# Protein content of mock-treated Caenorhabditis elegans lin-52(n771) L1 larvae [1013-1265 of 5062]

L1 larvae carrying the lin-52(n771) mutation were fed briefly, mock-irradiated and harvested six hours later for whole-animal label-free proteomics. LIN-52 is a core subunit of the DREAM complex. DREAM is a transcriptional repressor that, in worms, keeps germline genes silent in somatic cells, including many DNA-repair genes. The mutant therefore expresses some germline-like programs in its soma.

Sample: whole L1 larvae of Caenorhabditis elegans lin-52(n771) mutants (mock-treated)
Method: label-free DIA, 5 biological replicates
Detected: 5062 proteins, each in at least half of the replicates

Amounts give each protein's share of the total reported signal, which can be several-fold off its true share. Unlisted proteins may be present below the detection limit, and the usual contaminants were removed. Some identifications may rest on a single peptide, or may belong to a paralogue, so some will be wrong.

| Rank | Gene | Name | Abundance (%) |
| --- | --- | --- | --- |
| 1013 | alg-2 | Protein argonaute | 0.014 |
| 1014 | CELE_T03G6.3 | Ectonucleotide pyrophosphatase/phosphodiesterase family member 6 | 0.014 |
| 1015 | CELE_K07C5.2 | NADP-dependent oxidoreductase domain-containing protein | 0.014 |
| 1016 | CELE_F39H2.3 | Aminomethyltransferase folate-binding domain-containing protein | 0.014 |
| 1017 | lys-8 | LYSozyme | 0.014 |
| 1018 | sftb-2 | Splicing Factor ThreeB (3b) Subunit homolog | 0.014 |
| 1019 | CELE_Y95D11A.1 | Large ribosomal subunit protein mL52 | 0.014 |
| 1020 | CELE_F27C1.6 | Small-subunit processome | 0.014 |
| 1021 | dnc-1 | DyNactin Complex component | 0.014 |
| 1022 | CELE_ZC412.3 | Abnormal cell migration protein 18-like fibronectin type I domain-containing protein | 0.014 |
| 1023 | CELE_Y51H4A.15 | Pre-rRNA-processing protein TSR2 homolog | 0.014 |
| 1024 | B0035.1 | BED-type domain-containing protein | 0.014 |
| 1025 | cav-1 | Caveolin-1 | 0.014 |
| 1026 | nsy-4 | Neuronal SYmmetry | 0.014 |
| 1027 | C15H9.4 | Transmembrane and coiled-coil domains protein 2 | 0.014 |
| 1028 | pezo-1 | Piezo-type mechanosensitive ion channel component 1 | 0.014 |
| 1029 | tiar-2 | TIA-1/TIAL RNA binding protein homolog | 0.014 |
| 1030 | CELE_F13G3.10 | Nascent polypeptide-associated complex subunit alpha-like UBA domain-containing protein | 0.014 |
| 1031 | lpl-1 | LiPoate Ligase | 0.014 |
| 1032 | hxk-2 | Phosphotransferase | 0.014 |
| 1033 | C16A3.4 | C2H2-type domain-containing protein | 0.014 |
| 1034 | prp-17 | Yeast PRP (Splicing factor) related | 0.014 |
| 1035 | CELE_Y82E9BR.16 | Major facilitator superfamily (MFS) profile domain-containing protein | 0.014 |
| 1036 | hecd-1 | HECtD1 ubiquitin ligase homolog | 0.014 |
| 1037 | CELE_R03E9.2 | Glycosyl hydrolase family 63 C-terminal domain-containing protein | 0.014 |
| 1038 | dnj-7 | DNaJ domain (Prokaryotic heat shock protein) | 0.014 |
| 1039 | sop-2 | Polycomb protein sop-2 | 0.014 |
| 1040 | B0334.5 | Phytoene synthase | 0.014 |
| 1041 | ncx-3 | Na/Ca eXchangers | 0.014 |
| 1042 | acox-3 | Acyl-coenzyme A oxidase acox-3 | 0.014 |
| 1043 | arrd-14 | ARRestin Domain protein | 0.014 |
| 1044 | gst-38 | Glutathione S-Transferase | 0.014 |
| 1045 | CELE_Y48G10A.1 | S-formylglutathione hydrolase | 0.014 |
| 1046 | CELE_T14B4.2 | 28S ribosomal protein S18c, mitochondrial | 0.014 |
| 1047 | CELE_Y73E7A.1 | Coiled-coil domain-containing protein | 0.014 |
| 1048 | CELE_K03B8.6 | Uncharacterized protein | 0.014 |
| 1049 | mrps-18b | Mitochondrial Ribosomal Protein, Small | 0.014 |
| 1050 | CELE_Y69A2AR.16 | Exportin-4 | 0.014 |
| 1051 | lin-24 | CABIT domain-containing protein | 0.014 |
| 1052 | mrpl-55 | Mitochondrial Ribosomal Protein, Large | 0.014 |
| 1053 | acs-17 | Fatty Acid CoA Synthetase family | 0.014 |
| 1054 | mrpl-28 | Mitochondrial Ribosomal Protein, Large | 0.014 |
| 1055 | zig-9 | 2 (Zwei) IG domain protein | 0.014 |
| 1056 | arx-7 | Actin-related protein 2/3 complex subunit 5 | 0.014 |
| 1057 | mrpl-47 | Mitochondrial Ribosomal Protein, Large | 0.014 |
| 1058 | CELE_Y44E3A.6 | FHA domain-containing protein | 0.014 |
| 1059 | did-2 | Doa4-Independent Degradation, homologous to yeast Did2 | 0.014 |
| 1060 | vps-32.1 | Related to yeast Vacuolar Protein Sorting factor | 0.014 |
| 1061 | CELE_F56D5.3 | NADH:flavin oxidoreductase/NADH oxidase N-terminal domain-containing protein | 0.014 |
| 1062 | sfxn-1.5 | Sideroflexin | 0.014 |
| 1063 | sut-2 | Zinc finger CCCH domain-containing protein 14 | 0.014 |
| 1064 | rpb-9 | DNA-directed RNA polymerase II subunit rpb-9 | 0.014 |
| 1065 | dap-3 | Mammalian cell Death Associated Protein related | 0.014 |
| 1066 | CELE_Y25C1A.13 | Delta(3,5)-Delta(2,4)-dienoyl-CoA isomerase, mitochondrial | 0.014 |
| 1067 | CELE_T13H5.4 | Matrin-type domain-containing protein | 0.014 |
| 1068 | ile-2 | Intracellular LEctin | 0.014 |
| 1069 | pyk-2 | Pyruvate kinase | 0.014 |
| 1070 | ogdh-2 | Probable 2-oxoadipate dehydrogenase complex component E1 homolog | 0.014 |
| 1071 | CELE_F55F10.1 | Midasin | 0.014 |
| 1072 | prmt-9 | PRotein arginine MethylTransferase | 0.014 |
| 1073 | CELE_Y105C5A.12 | SMP domain-containing protein | 0.014 |
| 1074 | CELE_W02G9.3 | THUMP domain-containing protein | 0.014 |
| 1075 | marg-1 | Pharyngeal MARGginal cell marker | 0.014 |
| 1076 | Y45G12B.3 | L-2-hydroxyglutarate dehydrogenase, mitochondrial | 0.014 |
| 1077 | dhs-19 | DeHydrogenases, Short chain | 0.014 |
| 1078 | CELE_R13H4.2 | Uncharacterized protein | 0.014 |
| 1079 | CELE_F25H2.4 | MPN domain-containing protein | 0.014 |
| 1080 | lgc-34 | Ligand-Gated ion Channel | 0.014 |
| 1081 | prp-6 | Yeast PRP (Splicing factor) related | 0.014 |
| 1082 | exo-3 | DNA-(apurinic or apyrimidinic site) lyase | 0.014 |
| 1083 | cfim-2 | Cleavage Factor IM (CFIm) homolog | 0.014 |
| 1084 | exos-9 | EXOSome (Multiexonuclease complex) component | 0.014 |
| 1085 | sna-2 | Small Nuclear RNA (snRNA) Associated protein | 0.014 |
| 1086 | unc-96 | CRE-UNC-96 protein | 0.014 |
| 1087 | C14C10.5 | Proteasome activator complex subunit 4 | 0.014 |
| 1088 | pes-7 | Patterned Expression Site | 0.014 |
| 1089 | C53H9.3 | 30S ribosomal protein S18 | 0.014 |
| 1090 | hum-9 | Heavy chain, Unconventional Myosin | 0.014 |
| 1091 | CELE_F17C8.9 | Aspartate dehydrogenase domain-containing protein | 0.014 |
| 1092 | sfa-1 | SF1 protein | 0.014 |
| 1093 | CELE_F58B3.7 | Splicing factor 45 | 0.014 |
| 1094 | ain-2 | ALG-1 INteracting protein | 0.014 |
| 1095 | C24B9.3 | VWFA domain-containing protein | 0.014 |
| 1096 | CELE_T26E3.4 | RWD domain-containing protein | 0.014 |
| 1097 | CELE_ZK1055.7 | Protein F37C4.5 | 0.014 |
| 1098 | dlat-2 | DihydroLipoyllysine-residue AcetylTransferase | 0.013 |
| 1099 | ncx-1 | Na/Ca eXchangers | 0.013 |
| 1100 | tax-6 | Serine/threonine-protein phosphatase 2B catalytic subunit | 0.013 |
| 1101 | rsu-1 | Ras SUppressor homolog | 0.013 |
| 1102 | fbxa-64 | F-box A protein | 0.013 |
| 1103 | C30F12.5 | AbLIM_anchor domain-containing protein | 0.013 |
| 1104 | CELE_Y71G12B.10 | hydroxymethylglutaryl-CoA lyase | 0.013 |
| 1105 | pmp-5 | Peroxisomal Membrane Protein related | 0.013 |
| 1106 | cdc-5l | Cell Division Cycle related | 0.013 |
| 1107 | suox-1 | SUlfite OXidase | 0.013 |
| 1108 | jmjd-1.2 | Lysine-specific demethylase 7 homolog | 0.013 |
| 1109 | ehs-1 | Eps15 (Endocytosis protein) Homologous Sequence | 0.013 |
| 1110 | C55A6.4 | DeHydrogenases, Short chain | 0.013 |
| 1111 | CELE_Y55B1AR.2 | Flocculation protein FLO11 | 0.013 |
| 1112 | snx-1 | Sorting NeXin | 0.013 |
| 1113 | gyg-2 | GlYcoGenin like | 0.013 |
| 1114 | scpl-4 | Mitochondrial import inner membrane translocase subunit TIM50 | 0.013 |
| 1115 | C52E12.1 | RING-type E3 ubiquitin transferase | 0.013 |
| 1116 | CELE_Y48E1C.2 | carnosine N-methyltransferase | 0.013 |
| 1117 | CELE_T04A8.6 | RRM domain-containing protein | 0.013 |
| 1118 | CELE_F21D5.1 | Phosphoacetylglucosamine mutase | 0.013 |
| 1119 | CELE_Y82E9BR.18 | Nuclear export mediator factor NEMF | 0.013 |
| 1120 | CELE_F19B6.1 | Uridine kinase | 0.013 |
| 1121 | pdxk-1 | Putative pyridoxal kinase | 0.013 |
| 1122 | apa-2 | AdaPtin, Alpha chain (Clathrin associated complex) | 0.013 |
| 1123 | ttr-47 | TransThyretin-Related family domain | 0.013 |
| 1124 | CELE_F20G2.2 | DeHydrogenases, Short chain | 0.013 |
| 1125 | sorb-1 | Sorbin and SH3 domain-containing protein 1 homolog | 0.013 |
| 1126 | nmy-2 | Non-muscle MYosin | 0.013 |
| 1127 | unc-116 | Kinesin heavy chain | 0.013 |
| 1128 | acs-11 | Fatty Acid CoA Synthetase family | 0.013 |
| 1129 | CELE_T01D1.3 | BPTI/Kunitz inhibitor domain-containing protein | 0.013 |
| 1130 | C48B6.10 | Small integral membrane protein 15 | 0.013 |
| 1131 | nnt-1 | Nicotinamide Nucleotide Transhydrogenase | 0.013 |
| 1132 | CELE_Y55F3AR.2 | Thioredoxin domain-containing protein | 0.013 |
| 1133 | eak-7 | Enhancer of AKt-1 null | 0.013 |
| 1134 | cka-1 | Choline Kinase A | 0.013 |
| 1135 | CELE_ZK742.4 | NADH:flavin oxidoreductase/NADH oxidase N-terminal domain-containing protein | 0.013 |
| 1136 | dhs-13 | DeHydrogenases, Short chain | 0.013 |
| 1137 | CELE_H34I24.2 | CUB domain-containing protein | 0.013 |
| 1138 | pqn-24 | Prion-like-(Q/N-rich)-domain-bearing protein | 0.013 |
| 1139 | CELE_F07C3.2 | UPF0506 domain-containing protein | 0.013 |
| 1140 | par-1 | Serine/threonine-protein kinase par-1 | 0.013 |
| 1141 | ife-1 | Eukaryotic translation initiation factor 4E-1 | 0.013 |
| 1142 | CELE_W04G3.5 | Ribose-phosphate pyrophosphokinase N-terminal domain-containing protein | 0.013 |
| 1143 | C33F10.14 | Protein HTATIP2 | 0.013 |
| 1144 | far-3 | Fatty Acid/Retinol binding protein | 0.013 |
| 1145 | phf-5 | PHD finger-like domain-containing protein 5A | 0.013 |
| 1146 | tbc-3 | TBC (Tre-2/Bub2/Cdc16) domain family | 0.013 |
| 1147 | ran-5 | Associated with RAN (Nuclear import/export) function | 0.013 |
| 1148 | tmem-131 | Transmembrane protein 131 homolog | 0.013 |
| 1149 | gldi-11 | SURF6 homolog gldi-11 | 0.013 |
| 1150 | ppk-2 | PIP Kinase | 0.013 |
| 1151 | istr-1 | Increased Sodium Tolerance Related | 0.013 |
| 1152 | CELE_F07A11.5 | Ribokinase | 0.013 |
| 1153 | dao-3 | Dauer or Aging adult Overexpression | 0.013 |
| 1154 | CELE_Y7A5A.1 | Delta(24)-sterol reductase | 0.013 |
| 1155 | CELE_Y106G6H.14 | Osteoclast-stimulating factor 1 | 0.013 |
| 1156 | CELE_T09A12.5 | Stress-associated endoplasmic reticulum protein | 0.013 |
| 1157 | vps-29 | Vacuolar protein sorting-associated protein 29 | 0.013 |
| 1158 | ogt-1 | UDP-N-acetylglucosamine--peptide N-acetylglucosaminyltransferase | 0.013 |
| 1159 | CELE_F38A1.8 | SRP54-type proteins GTP-binding domain-containing protein | 0.013 |
| 1160 | cpn-1 | CPN-1 | 0.013 |
| 1161 | agl-1 | AGL (Amylo-1,6-GLucosidase, 4-alpha-glucanotransferase) glycogen debranching enzyme | 0.013 |
| 1162 | fdps-1 | Farnesyl DiPhosphate Synthetase | 0.013 |
| 1163 | CELE_F13H8.2 | Small-subunit processome Utp12 domain-containing protein | 0.013 |
| 1164 | dnj-16 | DNaJ domain (Prokaryotic heat shock protein) | 0.013 |
| 1165 | CELE_Y39G8B.9 | ShKT domain-containing protein | 0.013 |
| 1166 | mrpl-1 | Mitochondrial Ribosomal Protein, Large | 0.013 |
| 1167 | CELE_Y71H2AM.13 | Carboxylesterase type B domain-containing protein | 0.013 |
| 1168 | dnj-30 | DNaJ domain (Prokaryotic heat shock protein) | 0.013 |
| 1169 | mcm-7 | DNA helicase | 0.013 |
| 1170 | emc-1 | EMC Endoplasmic Membrane protein Complex (Yeast EMC) homolog | 0.013 |
| 1171 | rpoa-2 | DNA-directed RNA polymerase I subunit RPA2 homolog | 0.013 |
| 1172 | C17G10.2 | Cns1/TTC4 wheel domain-containing protein | 0.013 |
| 1173 | npp-13 | Nuclear pore protein | 0.013 |
| 1174 | skr-3 | Skp1-related protein | 0.013 |
| 1175 | cls-2 | CLASP family of microtubule-binding proteins | 0.012 |
| 1176 | CELE_Y94H6A.10 | Ulp1 protease family, C-terminal catalytic domain containing protein | 0.012 |
| 1177 | bas-1 | Biogenic Amine Synthesis related | 0.012 |
| 1178 | CELE_F54E4.3 | DUF19 domain-containing protein | 0.012 |
| 1179 | asp-13 | ASpartyl Protease | 0.012 |
| 1180 | wdr-46 | WD repeat-containing protein 46 | 0.012 |
| 1181 | CELE_F02C12.2 | DeHydrogenases, Short chain | 0.012 |
| 1182 | emc-2 | EMC Endoplasmic Membrane protein Complex (Yeast EMC) homolog | 0.012 |
| 1183 | hda-3 | Histone deacetylase | 0.012 |
| 1184 | rde-4 | RNA interference promoting factor | 0.012 |
| 1185 | fard-1 | Fatty acyl-CoA reductase | 0.012 |
| 1186 | CELE_Y47G6A.18 | Golgi phosphoprotein 3 homolog sauron | 0.012 |
| 1187 | CELE_F53F1.3 | NADP-dependent oxidoreductase domain-containing protein | 0.012 |
| 1188 | CELE_F27C1.2 | Copper transport protein | 0.012 |
| 1189 | swsn-4 | SWI/SNF chromatin remodeling complex core catalytic subunit swsn-4 | 0.012 |
| 1190 | CELE_K02F3.9 | DUF148 domain-containing protein | 0.012 |
| 1191 | CELE_F40F8.11 | NADAR domain-containing protein | 0.012 |
| 1192 | CELE_F53F4.16 | Uncharacterized protein | 0.012 |
| 1193 | ddx-23 | DEAD boX helicase homolog | 0.012 |
| 1194 | ddx-19 | DEAD boX helicase homolog | 0.012 |
| 1195 | comt-3 | Catechol-O-MethylTransferase family | 0.012 |
| 1196 | tps-2 | Alpha,alpha-trehalose-phosphate synthase [UDP-forming] 2 | 0.012 |
| 1197 | CELE_R148.5 | PID domain-containing protein | 0.012 |
| 1198 | CELE_F32D8.5 | Transmembrane protein 70 homolog, mitochondrial | 0.012 |
| 1199 | CELE_K09H11.1 | Acyl-CoA dehydrogenase family member 11 | 0.012 |
| 1200 | tag-267 | Major sperm protein | 0.012 |
| 1201 | eat-3 | Dynamin-like GTPase OPA1, mitochondrial | 0.012 |
| 1202 | C09G9.1 | GtrA-like protein domain-containing protein | 0.012 |
| 1203 | dpf-3 | Dipeptidyl Peptidase Four (IV) family | 0.012 |
| 1204 | CELE_K10D6.2 | Clc-like protein | 0.012 |
| 1205 | cyn-12 | Peptidyl-prolyl cis-trans isomerase | 0.012 |
| 1206 | CELE_W08E3.2 | Protein CASC3 | 0.012 |
| 1207 | ubxn-2 | UBX domain-containing protein 2 | 0.012 |
| 1208 | mrpl-39 | Mitochondrial Ribosomal Protein, Large | 0.012 |
| 1209 | CELE_F46C5.9 | WD_REPEATS_REGION domain-containing protein | 0.012 |
| 1210 | CELE_Y46E12BL.2 | Ribosomal RNA-processing protein 12-like conserved domain-containing protein | 0.012 |
| 1211 | CELE_R186.3 | ADP-ribosylation factor-related protein 1 | 0.012 |
| 1212 | CELE_ZK1128.7 | SHSP domain-containing protein | 0.012 |
| 1213 | cyn-13 | Peptidyl-prolyl cis-trans isomerase E | 0.012 |
| 1214 | unc-36 | Voltage-dependent calcium channel unc-36 | 0.012 |
| 1215 | dnj-19 | DNaJ domain (Prokaryotic heat shock protein) | 0.012 |
| 1216 | CELE_Y17G9B.5 | Evolutionarily conserved signaling intermediate in Toll pathway, mitochondrial | 0.012 |
| 1217 | acl-14 | ACyLtransferase-like | 0.012 |
| 1218 | CELE_Y54G11A.7 | Tetratricopeptide repeat protein 38 | 0.012 |
| 1219 | CELE_F49E2.2 | SH3 domain-containing protein | 0.012 |
| 1220 | pges-2 | ProstaGlandin E Synthase homolog | 0.012 |
| 1221 | pld-1 | PhosphoLipase D | 0.012 |
| 1222 | CELE_T22C1.6 | Transport and Golgi organization protein 1 homolog | 0.012 |
| 1223 | CELE_Y38F2AR.12 | 5-oxoprolinase | 0.012 |
| 1224 | tsp-8 | Tetraspanin | 0.012 |
| 1225 | fnta-1 | FarNesylTransferase, Alpha subunit | 0.012 |
| 1226 | npp-6 | Nuclear Pore complex Protein | 0.012 |
| 1227 | Y50D4B.3 | PAW domain-containing protein Y50D4B.3 | 0.012 |
| 1228 | CELE_K04F10.7 | Protein FAM76A | 0.012 |
| 1229 | rbm-28 | RNA Binding Motif protein homolog | 0.012 |
| 1230 | CELE_H05C05.1 | RRM domain-containing protein | 0.012 |
| 1231 | C31H5.6 | BAAT/acyl-CoA thioester hydrolase protein | 0.012 |
| 1232 | tnt-3 | TropoNin T | 0.012 |
| 1233 | nasp-2 | NASP (Human Nuclear Autoantigenic Sperm Protein) homolog | 0.012 |
| 1234 | ttr-51 | TransThyretin-Related family domain | 0.012 |
| 1235 | cisd-3.1 | CDGSH Iron Sulfur Domain protein homolog | 0.012 |
| 1236 | lys-4 | LYSozyme | 0.011 |
| 1237 | xpo-2 | EXPOrtin (Nuclear export receptor) | 0.011 |
| 1238 | ent-1 | Equilibrative Nucleoside Transporter | 0.011 |
| 1239 | npp-23 | Nuclear Pore complex Protein | 0.011 |
| 1240 | szy-2 | Suppressor of ZYg-1 | 0.011 |
| 1241 | tom-1 | TOMosyn synaptic protein | 0.011 |
| 1242 | gst-19 | Glutathione S-Transferase | 0.011 |
| 1243 | col-149 | COLlagen | 0.011 |
| 1244 | pph-5 | Serine/threonine-protein phosphatase 5 | 0.011 |
| 1245 | C39E9.8 | DUF19 domain-containing protein | 0.011 |
| 1246 | mrpl-50 | Mitochondrial Ribosomal Protein, Large | 0.011 |
| 1247 | cdr-6 | CaDmium Responsive | 0.011 |
| 1248 | CELE_T22F7.4 | DUF19 domain-containing protein | 0.011 |
| 1249 | CELE_ZK550.3 | Peptidase M3A/M3B catalytic domain-containing protein | 0.011 |
| 1250 | nemp-1 | Nuclear envelope integral membrane protein | 0.011 |
| 1251 | vps-2 | Related to yeast Vacuolar Protein Sorting factor | 0.011 |
| 1252 | C01A2.4 | Charged multivesicular body protein 2b | 0.011 |
| 1253 | CELE_T07D3.9 | HotDog ACOT-type domain-containing protein | 0.011 |
| 1254 | gmpr-1 | GMP reductase | 0.011 |
| 1255 | fecl-1 | FErroChelatase-Like | 0.011 |
| 1256 | elo-2 | Long chain fatty acid elongase 2 | 0.011 |
| 1257 | CELE_F30F8.9 | Letm1 RBD domain-containing protein | 0.011 |
| 1258 | atx-2 | Ataxin-2 homolog | 0.011 |
| 1259 | C44B7.7 | gamma-glutamylcyclotransferase | 0.011 |
| 1260 | pptr-2 | Protein Phosphatase 2A (Two A) Regulatory subunit | 0.011 |
| 1261 | ztf-4 | Zinc finger putative Transcription Factor family | 0.011 |
| 1262 | swan-1 | Seven WD repeats, AN11 family | 0.011 |
| 1263 | CELE_T01H8.2 | Serine racemase | 0.011 |
| 1264 | CELE_F10C1.9 | Lamin | 0.011 |
| 1265 | unc-1 | Protein unc-1 | 0.011 |